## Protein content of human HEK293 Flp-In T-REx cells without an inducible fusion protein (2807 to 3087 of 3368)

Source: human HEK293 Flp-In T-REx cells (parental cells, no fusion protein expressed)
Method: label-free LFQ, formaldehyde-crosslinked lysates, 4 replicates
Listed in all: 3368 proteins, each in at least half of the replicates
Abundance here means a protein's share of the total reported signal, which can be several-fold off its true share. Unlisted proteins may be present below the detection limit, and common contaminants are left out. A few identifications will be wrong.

| rank | gene name | protein id | share (ppm) | detected in |
| --- | --- | --- | --- | --- |
| 2807 | TBC1D24 | Q9ULP9 | 16 | 3/4 |
| 2808 | SLC25A25 | Q6KCM7 | 16 | 4/4 |
| 2809 | SMN1 | Q16637 | 16 | 3/4 |
| 2810 | YIPF4 | Q9BSR8 | 16 | 2/4 |
| 2811 | CSNK1E/CSNK1D | P49674 | 16 | 4/4 |
| 2812 | GUSB | P08236 | 16 | 4/4 |
| 2813 | RRP12 | Q5JTH9 | 16 | 4/4 |
| 2814 | SMAD5/SMAD1 | Q99717 | 16 | 4/4 |
| 2815 | ASF1A | Q9Y294 | 16 | 3/4 |
| 2816 | SDE2 | Q6IQ49 | 16 | 4/4 |
| 2817 | DGKE | P52429 | 16 | 3/4 |
| 2818 | PIP4P1 | Q86T03 | 16 | 4/4 |
| 2819 | AAGAB | Q6PD74 | 16 | 4/4 |
| 2820 | SHPK | Q9UHJ6 | 16 | 4/4 |
| 2821 | AP2S1 | P53680 | 16 | 4/4 |
| 2822 | FAM8A1 | Q9UBU6 | 16 | 4/4 |
| 2823 | LPP | Q93052 | 16 | 3/4 |
| 2824 | PEX16 | Q9Y5Y5 | 16 | 4/4 |
| 2825 | MRPL54 | Q6P161 | 16 | 2/4 |
| 2826 | SMARCA5 | O60264 | 15 | 2/4 |
| 2827 | USE1 | Q9NZ43 | 15 | 3/4 |
| 2828 | DHDDS | Q86SQ9 | 15 | 4/4 |
| 2829 | MRPL52 | Q86TS9 | 15 | 3/4 |
| 2830 | HOOK1 | Q9UJC3 | 15 | 3/4 |
| 2831 | ARFGAP3 | Q9NP61 | 15 | 3/4 |
| 2832 | WDR82 | Q6UXN9 | 15 | 3/4 |
| 2833 | SELENOS | Q9BQE4 | 15 | 3/4 |
| 2834 | PRAF2 | O60831 | 15 | 2/4 |
| 2835 | RDH10 | Q8IZV5 | 15 | 4/4 |
| 2836 | SQLE | Q14534 | 15 | 4/4 |
| 2837 | HAUS5 | O94927 | 15 | 4/4 |
| 2838 | MAPK14 | Q16539 | 15 | 3/4 |
| 2839 | MTHFS | P49914 | 15 | 4/4 |
| 2840 | EXOC4 | Q96A65 | 15 | 4/4 |
| 2841 | LSM2 | Q9Y333 | 15 | 4/4 |
| 2842 | FAM120A | Q9NZB2 | 15 | 3/4 |
| 2843 | SYMPK | Q92797 | 15 | 4/4 |
| 2844 | CNOT2 | Q9NZN8 | 15 | 3/4 |
| 2845 | GNB1L | Q9BYB4 | 15 | 4/4 |
| 2846 | PQBP1 | O60828 | 15 | 4/4 |
| 2847 | OMA1 | Q96E52 | 15 | 4/4 |
| 2848 | MRPS18C | Q9Y3D5 | 15 | 4/4 |
| 2849 | OXSM | Q9NWU1 | 15 | 4/4 |
| 2850 | CHLSN | Q9BRJ6 | 15 | 4/4 |
| 2851 | NDC80 | O14777 | 15 | 4/4 |
| 2852 | PRORP | O15091 | 15 | 4/4 |
| 2853 | TOM1 | O60784 | 15 | 4/4 |
| 2854 | NECAP2 | Q9NVZ3 | 15 | 4/4 |
| 2855 | TRMT5 | Q32P41 | 15 | 2/4 |
| 2856 | SRGAP2 | O75044 | 15 | 4/4 |
| 2857 | GNPNAT1 | Q96EK6 | 15 | 4/4 |
| 2858 | FSD1 | Q9BTV5 | 15 | 4/4 |
| 2859 | SPG7 | Q9UQ90 | 15 | 4/4 |
| 2860 | UBE3C | Q15386 | 15 | 4/4 |
| 2861 | CHMP7 | Q8WUX9 | 15 | 4/4 |
| 2862 | DHX16 | O60231 | 15 | 4/4 |
| 2863 | TBK1 | Q9UHD2 | 15 | 3/4 |
| 2864 | HMGA2 | P52926 | 15 | 4/4 |
| 2865 | DOHH | Q9BU89 | 15 | 4/4 |
| 2866 | SLC7A2 | P52569 | 15 | 3/4 |
| 2867 | ATP6V1E1 | P36543 | 15 | 3/4 |
| 2868 | SAFB | Q15424 | 15 | 3/4 |
| 2869 | ATP6V1F | Q16864 | 15 | 4/4 |
| 2870 | TBC1D20 | Q96BZ9 | 15 | 3/4 |
| 2871 | EXOSC6 | Q5RKV6 | 15 | 4/4 |
| 2872 | AKT1S1 | Q96B36 | 15 | 3/4 |
| 2873 | TARBP1 | Q13395 | 15 | 4/4 |
| 2874 | EXOC1 | Q9NV70 | 15 | 4/4 |
| 2875 | TMEM9 | Q9P0T7 | 15 | 2/4 |
| 2876 | RNF14 | Q9UBS8 | 14 | 4/4 |
| 2877 | UBE2Q1 | Q7Z7E8 | 14 | 4/4 |
| 2878 | YY1/YY2 | P25490 | 14 | 4/4 |
| 2879 | SETD3 | Q86TU7 | 14 | 4/4 |
| 2880 | COL4A1/COL4A5 | P02462 | 14 | 4/4 |
| 2881 | ASCC2 | Q9H1I8 | 14 | 4/4 |
| 2882 | SEPTIN6 | Q14141 | 14 | 4/4 |
| 2883 | MCRIP1 | C9JLW8 | 14 | 4/4 |
| 2884 | SLIT2 | O94813 | 14 | 3/4 |
| 2885 | POLA2 | Q14181 | 14 | 3/4 |
| 2886 | OTULIN | Q96BN8 | 14 | 4/4 |
| 2887 | HNRNPH2 | P55795 | 14 | 4/4 |
| 2888 | CCNB2 | O95067 | 14 | 3/4 |
| 2889 | GSPT2 | Q8IYD1 | 14 | 2/4 |
| 2890 | PRCC | Q92733 | 14 | 4/4 |
| 2891 | ATL1 | Q8WXF7 | 14 | 3/4 |
| 2892 | BIRC6 | Q9NR09 | 14 | 4/4 |
| 2893 | AUH | Q13825 | 14 | 4/4 |
| 2894 | C8orf82 | Q6P1X6 | 14 | 3/4 |
| 2895 | TMEM126B | Q8IUX1 | 14 | 3/4 |
| 2896 | ADAR | P55265 | 14 | 4/4 |
| 2897 | SMU1 | Q2TAY7 | 14 | 4/4 |
| 2898 | AURKB | Q96GD4 | 14 | 4/4 |
| 2899 | PSMG2 | Q969U7 | 14 | 4/4 |
| 2900 | FN3KRP | Q9HA64 | 14 | 4/4 |
| 2901 | POMT1 | Q9Y6A1 | 14 | 4/4 |
| 2902 | VPS53 | Q5VIR6 | 14 | 4/4 |
| 2903 | POLR2C | P19387 | 14 | 4/4 |
| 2904 | CANT1 | Q8WVQ1 | 14 | 3/4 |
| 2905 | MEPCE | Q7L2J0 | 14 | 4/4 |
| 2906 | LSG1 | Q9H089 | 14 | 3/4 |
| 2907 | CDC20 | Q12834 | 14 | 4/4 |
| 2908 | ARIH2 | O95376 | 14 | 4/4 |
| 2909 | AGAP3 | Q96P47 | 14 | 4/4 |
| 2910 | RING1 | Q06587 | 14 | 4/4 |
| 2911 | LTN1 | O94822 | 14 | 4/4 |
| 2912 | SLC4A1AP | Q9BWU0 | 14 | 4/4 |
| 2913 | ABHD12 | Q8N2K0 | 14 | 4/4 |
| 2914 | BRI3BP | Q8WY22 | 14 | 2/4 |
| 2915 | TUBGCP4 | Q9UGJ1 | 14 | 4/4 |
| 2916 | VPS50 | Q96JG6 | 14 | 4/4 |
| 2917 | IFT27 | Q9BW83 | 14 | 4/4 |
| 2918 | SAMD4B | Q5PRF9 | 14 | 4/4 |
| 2919 | UBXN8 | O00124 | 14 | 4/4 |
| 2920 | MINDY3 | Q9H8M7 | 14 | 4/4 |
| 2921 | TRA2B | P62995 | 14 | 4/4 |
| 2922 | QNG1 | Q5T6V5 | 14 | 4/4 |
| 2923 | VPS36 | Q86VN1 | 14 | 4/4 |
| 2924 | VPS28 | Q9UK41 | 14 | 4/4 |
| 2925 | ATG7 | O95352 | 14 | 4/4 |
| 2926 | LRRC8A | Q8IWT6 | 14 | 4/4 |
| 2927 | ENY2 | Q9NPA8 | 14 | 3/4 |
| 2928 | PDRG1 | Q9NUG6 | 14 | 3/4 |
| 2929 | RPP30 | P78346 | 14 | 3/4 |
| 2930 | UQCC4 | Q4G0I0 | 13 | 4/4 |
| 2931 | CXADR | P78310 | 13 | 4/4 |
| 2932 | ENPP4 | Q9Y6X5 | 13 | 4/4 |
| 2933 | CDK11A/CDK11B | Q9UQ88 | 13 | 4/4 |
| 2934 | C9orf78 | Q9NZ63 | 13 | 4/4 |
| 2935 | LPGAT1 | Q92604 | 13 | 4/4 |
| 2936 | CWC27 | Q6UX04 | 13 | 3/4 |
| 2937 | GPRIN1 | Q7Z2K8 | 13 | 4/4 |
| 2938 | SMAD2/SMAD9 | Q15796 | 13 | 4/4 |
| 2939 | GGA2 | Q9UJY4 | 13 | 4/4 |
| 2940 | WDR11 | Q9BZH6 | 13 | 4/4 |
| 2941 | PMM2 | O15305 | 13 | 2/4 |
| 2942 | FBXO22 | Q8NEZ5 | 13 | 4/4 |
| 2943 | FUCA1 | P04066 | 13 | 4/4 |
| 2944 | PRKAB1 | Q9Y478 | 13 | 3/4 |
| 2945 | STXBP1 | P61764 | 13 | 4/4 |
| 2946 | SIL1 | Q9H173 | 13 | 4/4 |
| 2947 | ACSF2 | Q96CM8 | 13 | 4/4 |
| 2948 | SNW1 | Q13573 | 13 | 4/4 |
| 2949 | DHRS3 | O75911 | 13 | 3/4 |
| 2950 | SURF1 | Q15526 | 13 | 3/4 |
| 2951 | EDC4 | Q6P2E9 | 13 | 4/4 |
| 2952 | CEP43 | O95684 | 13 | 4/4 |
| 2953 | NOA1 | Q8NC60 | 13 | 4/4 |
| 2954 | ABRAXAS2 | Q15018 | 13 | 4/4 |
| 2955 | SNAP47 | Q5SQN1 | 13 | 4/4 |
| 2956 | ANKRD46 | Q86W74 | 13 | 3/4 |
| 2957 | MGRN1 | O60291 | 13 | 4/4 |
| 2958 | NCEH1 | Q6PIU2 | 13 | 4/4 |
| 2959 | SGTB | Q96EQ0 | 13 | 4/4 |
| 2960 | COL4A2 | P08572 | 13 | 4/4 |
| 2961 | MYBBP1A | Q9BQG0 | 13 | 2/4 |
| 2962 | NCS1 | P62166 | 13 | 4/4 |
| 2963 | STRN3 | Q13033 | 13 | 4/4 |
| 2964 | ITGA1 | P56199 | 13 | 4/4 |
| 2965 | PLPP6 | Q8IY26 | 13 | 3/4 |
| 2966 | POLR2L | P62875 | 13 | 4/4 |
| 2967 | NRP1 | O14786 | 13 | 4/4 |
| 2968 | ITCH | Q96J02 | 13 | 3/4 |
| 2969 | TMEM177 | Q53S58 | 13 | 4/4 |
| 2970 | CDC16 | Q13042 | 13 | 4/4 |
| 2971 | TATDN1 | Q6P1N9 | 13 | 3/4 |
| 2972 | NDUFAB1 | O14561 | 13 | 4/4 |
| 2973 | MVB12A | Q96EY5 | 13 | 4/4 |
| 2974 | UBE2J2 | Q8N2K1 | 12 | 4/4 |
| 2975 | PTDSS1 | P48651 | 12 | 3/4 |
| 2976 | COG1 | Q8WTW3 | 12 | 4/4 |
| 2977 | RAB39A | Q14964 | 12 | 4/4 |
| 2978 | PKMYT1 | Q99640 | 12 | 3/4 |
| 2979 | CCDC43 | Q96MW1 | 12 | 3/4 |
| 2980 | SLC4A7 | Q9Y6M7 | 12 | 3/4 |
| 2981 | EXOSC8 | Q96B26 | 12 | 3/4 |
| 2982 | MTERF4 | Q7Z6M4 | 12 | 4/4 |
| 2983 | MVK | Q03426 | 12 | 3/4 |
| 2984 | ANAPC1 | Q9H1A4 | 12 | 3/4 |
| 2985 | TRMT6 | Q9UJA5 | 12 | 4/4 |
| 2986 | FAM3A | P98173 | 12 | 4/4 |
| 2987 | CNNM3 | Q8NE01 | 12 | 4/4 |
| 2988 | MAPK9 | P45984 | 12 | 3/4 |
| 2989 | EXOSC4 | Q9NPD3 | 12 | 4/4 |
| 2990 | ADAM15 | Q13444 | 12 | 4/4 |
| 2991 | KLC4 | Q9NSK0 | 12 | 3/4 |
| 2992 | EPHA2 | P29317 | 12 | 4/4 |
| 2993 | LRRC1 | Q9BTT6 | 12 | 4/4 |
| 2994 | GALNT3 | Q14435 | 12 | 4/4 |
| 2995 | PIK3R4 | Q99570 | 12 | 4/4 |
| 2996 | HOOK3 | Q86VS8 | 12 | 4/4 |
| 2997 | NUMB | P49757 | 12 | 4/4 |
| 2998 | NFYC | Q13952 | 12 | 4/4 |
| 2999 | TMEM222 | Q9H0R3 | 12 | 3/4 |
| 3000 | PRKCI | P41743 | 12 | 2/4 |
| 3001 | GET4 | Q7L5D6 | 12 | 2/4 |
| 3002 | NBAS | A2RRP1 | 12 | 4/4 |
| 3003 | DCTN6 | O00399 | 12 | 4/4 |
| 3004 | SF3B5 | Q9BWJ5 | 12 | 4/4 |
| 3005 | THEM4 | Q5T1C6 | 12 | 3/4 |
| 3006 | MEMO1 | Q9Y316 | 12 | 3/4 |
| 3007 | TNPO2 | O14787 | 12 | 2/4 |
| 3008 | CAV1 | Q03135 | 12 | 4/4 |
| 3009 | D2HGDH | Q8N465 | 12 | 4/4 |
| 3010 | PDZD8 | Q8NEN9 | 12 | 3/4 |
| 3011 | WDR4 | P57081 | 12 | 4/4 |
| 3012 | HEATR3 | Q7Z4Q2 | 12 | 4/4 |
| 3013 | NOP56 | O00567 | 12 | 4/4 |
| 3014 | GLCE | O94923 | 12 | 4/4 |
| 3015 | ATP6V1G1 | O75348 | 12 | 2/4 |
| 3016 | SDHC | Q99643 | 12 | 4/4 |
| 3017 | SAAL1 | Q96ER3 | 12 | 4/4 |
| 3018 | CTH | P32929 | 12 | 3/4 |
| 3019 | TRAF2 | Q12933 | 12 | 4/4 |
| 3020 | ALAS1 | P13196 | 12 | 4/4 |
| 3021 | MARK3 | P27448 | 12 | 4/4 |
| 3022 | POLR2A | P24928 | 11 | 4/4 |
| 3023 | TIAL1 | Q01085 | 11 | 4/4 |
| 3024 | DCTD | P32321 | 11 | 2/4 |
| 3025 | ATP7B | P35670 | 11 | 3/4 |
| 3026 | TTF2 | Q9UNY4 | 11 | 2/4 |
| 3027 | TRIM65 | Q6PJ69 | 11 | 3/4 |
| 3028 | PPT2 | A0A0G2JH76 | 11 | 2/4 |
| 3029 | CHDH | Q8NE62 | 11 | 3/4 |
| 3030 | ITGA4 | P13612 | 11 | 3/4 |
| 3031 | YIPF3 | Q9GZM5 | 11 | 2/4 |
| 3032 | DCPS | Q96C86 | 11 | 4/4 |
| 3033 | VPS18 | Q9P253 | 11 | 3/4 |
| 3034 | MTG1 | Q9BT17 | 11 | 4/4 |
| 3035 | MTMR14 | Q8NCE2 | 11 | 4/4 |
| 3036 | SMARCE1 | A0A2R8Y765 | 11 | 3/4 |
| 3037 | COG2 | Q14746 | 11 | 4/4 |
| 3038 | ABAT | P80404 | 11 | 3/4 |
| 3039 | P3H3 | Q8IVL6 | 11 | 4/4 |
| 3040 | STAT5B/STAT5A | P51692 | 11 | 3/4 |
| 3041 | APOL2 | Q9BQE5 | 11 | 4/4 |
| 3042 | MICALL1 | Q8N3F8 | 11 | 3/4 |
| 3043 | PIPSL/PIP5K1A | A2A3N6 | 11 | 4/4 |
| 3044 | WDR45B | Q5MNZ6 | 11 | 4/4 |
| 3045 | SLC38A9 | Q8NBW4 | 11 | 3/4 |
| 3046 | UBE2G1 | P62253 | 11 | 3/4 |
| 3047 | DPH1 | Q9BZG8 | 11 | 4/4 |
| 3048 | PPWD1 | Q96BP3 | 11 | 4/4 |
| 3049 | CPNE8 | Q86YQ8 | 11 | 4/4 |
| 3050 | OTUD5 | Q96G74 | 11 | 2/4 |
| 3051 | SLC25A21 | Q9BQT8 | 11 | 2/4 |
| 3052 | BSDC1 | Q9NW68 | 11 | 3/4 |
| 3053 | FAM91A1 | Q658Y4 | 11 | 4/4 |
| 3054 | NGLY1 | Q96IV0 | 11 | 3/4 |
| 3055 | SCML2 | Q9UQR0 | 11 | 3/4 |
| 3056 | PTPN2 | P17706 | 11 | 4/4 |
| 3057 | RPRD1A | Q96P16 | 11 | 4/4 |
| 3058 | C15orf61 | A6NNL5 | 11 | 3/4 |
| 3059 | CHPT1 | Q8WUD6 | 11 | 4/4 |
| 3060 | XXYLT1 | Q8NBI6 | 11 | 3/4 |
| 3061 | TBC1D23 | Q9NUY8 | 11 | 2/4 |
| 3062 | MAP7D1 | Q3KQU3 | 11 | 3/4 |
| 3063 | NAT14 | Q8WUY8 | 11 | 3/4 |
| 3064 | TPMT | P51580 | 11 | 4/4 |
| 3065 | CIAO2A | Q9H5X1 | 11 | 4/4 |
| 3066 | COMMD3 | Q9UBI1 | 11 | 4/4 |
| 3067 | KNTC1 | P50748 | 11 | 2/4 |
| 3068 | GSTZ1 | O43708 | 11 | 4/4 |
| 3069 | MGMT | P16455 | 11 | 3/4 |
| 3070 | LRRC41 | Q15345 | 11 | 4/4 |
| 3071 | CD47 | Q08722 | 11 | 2/4 |
| 3072 | FKBP14 | Q9NWM8 | 11 | 3/4 |
| 3073 | ARFRP1 | Q13795 | 11 | 4/4 |
| 3074 | PPP1R8 | Q12972 | 11 | 3/4 |
| 3075 | CDC42EP1 | Q00587 | 10 | 4/4 |
| 3076 | NOP58 | Q9Y2X3 | 10 | 3/4 |
| 3077 | ENDOD1 | O94919 | 10 | 4/4 |
| 3078 | SNUPN | O95149 | 10 | 3/4 |
| 3079 | BABAM1 | Q9NWV8 | 10 | 3/4 |
| 3080 | RBMX/RBMXL1 | P38159 | 10 | 4/4 |
| 3081 | GRIPAP1 | Q4V328 | 10 | 2/4 |
| 3082 | NELFCD | Q8IXH7 | 10 | 4/4 |
| 3083 | VTI1A | Q96AJ9 | 10 | 4/4 |
| 3084 | CSTF2T | Q9H0L4 | 10 | 4/4 |
| 3085 | SNCA | P37840 | 10 | 3/4 |
| 3086 | COG3 | Q96JB2 | 10 | 4/4 |
| 3087 | STXBP2 | Q15833 | 10 | 2/4 |